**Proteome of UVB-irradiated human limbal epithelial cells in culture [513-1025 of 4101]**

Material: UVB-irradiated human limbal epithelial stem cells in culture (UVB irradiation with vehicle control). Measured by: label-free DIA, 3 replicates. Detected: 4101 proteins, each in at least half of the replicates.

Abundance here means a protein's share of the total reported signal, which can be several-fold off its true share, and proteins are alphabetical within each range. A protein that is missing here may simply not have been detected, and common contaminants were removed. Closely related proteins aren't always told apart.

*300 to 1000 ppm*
• AARS1
• ACO2
• ACOT7
• AHNAK2
• ALDH18A1
• ALDH2
• AP2A1
• AP2B1
• AP3D1
• ARCN1
• ARL6IP5
• ATP6V0D1
• CAND1
• CD9
• CLIC4
• CMPK1
• COLGALT1
• COPB1
• CPNE3
• CRYAB
• CRYZ
• CSE1L
• DDX21
• DECR1
• DHCR24
• DHX15
• DIAPH1
• DNAJA2
• DNM2
• EHD1
• EIF3L
• EIF4A3
• EIF4H
• EIF5B
• ETHE1
• FARSA
• FARSB
• GCN1
• GLUD1
• GNAI3
• GOT1
• GSR
• GSS
• HDGF
• HMGA1
• HMGA2
• HNRNPF
• HNRNPR
• HSPA4
• LMNB2
• LONP1
• LTA4H
• MAOA
• MESD
• MGST1
• MYH10
• MYOF
• NDUFA13
• NDUFB10
• NDUFS2
• NPC2
• NQO1
• OAT
• PABPC1
• PABPC4
• PALLD
• PCBP1
• PCNA
• PDHA1
• PFKL
• PGRMC1
• PHGDH
• PI4K2A
• PIP4K2C
• PLOD2
• PMPCA
• PPA1
• PPP1CB
• PREP
• PRPF19
• PSMB7
• PSMB8
• PSMC2
• PSMC6
• PSMD1
• PSMD12
• QDPR
• RAB21
• RAB35
• RANBP1
• RBMX
• RCC1
• RCN1
• RPN2
• RRAS
• RSL1D1
• RUVBL1
• S100A14
• S100A16
• SBDS
• SDHA
• SEC11A
• SEC31A
• SERBP1
• SLC25A11
• SLC2A1
• SNRNP70
• SNRPD3
• SNU13
• SPCS3
• SRM
• SRP54
• SSB
• SUCLG1
• TAPBP
• TFAM
• TM9SF2
• TMED5
• TPM1
• TRAP1
• TXNDC5
• U2AF2
• USP14
• VAMP8
• VASP
• VPS26A
• YWHAH
• YWHAQ
• ZNF185

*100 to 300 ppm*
• ABCE1
• ACOT13
• ACOX1
• ACTR10
• ADAR
• AHSA1
• AIFM1
• AIMP1
• AK1
• AK3
• AK4
• AKR1C2
• ALDH1A3
• ALDH4A1
• ALDH7A1
• ANXA6
• ANXA7
• AP1G1
• AP1M1
• AP3B1
• APEH
• APEX1
• API5
• APRT
• ARGLU1
• ARL1
• ARMT1
• ARPC1A
• ARPC5L
• ASAH1
• ATP2B4
• ATP5IF1
• ATP6V0A1
• ATP6V1D
• ATP6V1H
• BCAT2
• BCLAF1
• BLVRA
• BPNT1
• BTF3L4
• BZW1
• C1QBP
• CACYBP
• CAD
• CAPNS1
• CAPZA2
• CARS1
• CAST
• CAVIN3
• CD151
• CD47
• CDH3
• CHMP1B
• CHMP2A
• CNN2
• COMT
• COPE
• COPG1
• COPS3
• COX6C
• CPOX
• CSDE1
• CSNK1A1
• CSRP1
• CTNNB1
• CTPS1
• CYB5B
• CYFIP1
• CYRIB
• DDB1
• DDX18
• DDX39B
• DDX3X
• DDX6
• DEK
• DHRS1
• DKC1
• DLAT
• DNAJB1
• DNAJB11
• DPM1
• DPP3
• DPYSL2
• DST
• DYNC1I2
• EBP
• ECH1
• EDF1
• EFHD2
• EFTUD2
• EIF2B5
• EIF2S2
• EIF2S3
• EIF3F
• EIF3G
• EIF3J
• EIF4B
• EIF4G2
• EIF5
• EIF5A
• ELAVL1
• ELOB
• ELOC
• EMC1
• EMD
• ESD
• FAF2
• FAM3C
• FAM83H
• FAM98B
• FH
• FKBP1A
• FKBP2
• FKBP3
• FLII
• FUBP3
• GAA
• GALE
• GALNT2
• GBA1
• GBE1
• GET3
• GGH
• GIPC1
• GLOD4
• GLRX3
• GLS
• GNAI2
• GNPDA1
• GNS
• GPD2
• GPX1
• GRHPR
• GRPEL1
• GSDME
• GSPT1
• HCCS
• HIBCH
• HINT1
• HLA-A
• HMGCS1
• HNRNPA0
• HNRNPA3
• HNRNPDL
• HNRNPH3
• HNRNPUL1
• HNRNPUL2
• HP1BP3
• HSD17B2
• HSPH1
• HTRA1
• IARS2
• IDH2
• IFI16
• IGF2BP2
• IGF2BP3
• IKBIP
• IMUP
• IPO5
• IPO7
• IRF6
• ISG15
• ITGA6
• ITGAV
• ITGB6
• KIF5B
• KTN1
• LAD1
• LANCL1
• LAP3
• LARP1
• LARS1
• LETM1
• LGALS3
• LIPA
• LRPAP1
• LRRC47
• LSM6
• LUC7L2
• MACF1
• MACROH2A2
• MAGT1
• MANF
• MAP4
• MAPRE1
• MARCKS
• MARS1
• MAT2A
• MCTS1
• MCU
• ME1
• MEAK7
• MGST3
• MMS19
• MOGS
• MPST
• MRPS22
• MRPS24
• MRPS5
• MSMO1
• MT-CO2
• MT-ND4
• MTAP
• MTHFD1
• MTX2
• MYADM
• MYDGF
• MYO1C
• MYO6
• NAA15
• NAGK
• NAP1L1
• NCKAP1
• NCSTN
• NDUFA12
• NDUFA8
• NDUFS1
• NDUFS3
• NDUFV1
• NIPSNAP1
• NIPSNAP2
• NOP58
• NPC1
• NSDHL
• NSF
• NT5C2
• NUCKS1
• NUDC
• NUDCD1
• NUDT5
• NXN
• OGA
• P4HA2
• PAFAH1B3
• PCK2
• PCMT1
• PDCD10
• PDHB
• PEX11B
• PFKM
• PGAM5
• PGM1
• PGM2
• PGM3
• PITPNB
• PITRM1
• PKP3
• PLBD2
• PLEK2
• PLIN3
• PLOD1
• PLOD3
• PLSCR3
• PML
• PPP1CA
• PPP3CA
• PRDX4
• PRKAA1
• PRMT1
• PRMT5
• PRPF8
• PSMB2
• PSMB3
• PSMC3
• PSMD14
• PSMD7
• PSMD9
• PSME2
• PTCD3
• PTGR1
• PTGS2
• PTPN1
• PTPN11
• PURA
• PXN
• RAB14
• RAB18
• RAB2A
• RAD23B
• RALY
• RANGAP1
• RBM14
• RBM8A
• RCC2
• RDX
• RECQL
• REEP5
• RER1
• RETSAT
• REXO2
• RHEB
• RHOG
• RNPEP
• RPF2
• RPLP0
• RPS10
• RPS15
• RSU1
• RTCB
• SAMM50
• SCAMP1
• SCAMP2
• SCD
• SEC61A1
• SEPTIN10
• SET
• SF1
• SF3B1
• SF3B3
• SFXN1
• SFXN3
• SIGMAR1
• SLC16A3
• SLC25A13
• SLFN5
• SMU1
• SNRNP200
• SNRPD2
• SNX12
• SNX3
• SNX6
• SPTLC1
• SRP14
• SRP68
• SRPRB
• SRRT
• SRSF2
• SSR3
• SSR4
• STAT1
• STAT3
• STOML2
• STRAP
• STT3A
• SYNCRIP
• SYNGR2
• TAF15
• TARDBP
• TBCA
• TBCB
• TES
• TFG
• TFRC
• TGFBI
• THRAP3
• TJP2
• TM9SF3
• TMCO1
• TMEM33
• TMEM40
• TMOD3
• TMPO
• TMX1
• TMX3
• TNPO1
• TOR1AIP1
• TPP1
• TRA2B
• TRAPPC3
• TRIM25
• TRMT10C
• TSN
• TTLL12
• TUBB6
• TXNL1
• TXNRD1
• UBA6
• UGDH
• UGGT1
• UMPS
• UNC45A
• UPP1
• UQCR10
• UQCRQ
• USO1
• USP5
• UVRAG
• VWA5A
• WDR18
• XPO1
• YBX3
• YKT6
• ZMPSTE24
• ZYX